Title: dystrophin isoform X8 (XP_020935209.1), Sus scrofa

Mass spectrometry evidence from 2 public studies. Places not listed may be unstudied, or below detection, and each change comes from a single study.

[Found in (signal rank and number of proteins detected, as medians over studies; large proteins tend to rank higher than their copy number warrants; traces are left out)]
skeletal muscle (thigh): #150 of 1700 (1 study)
skeletal muscle (upper arm): #150 of 1600 (1 study)
heart: #250 of 1700 (1 study)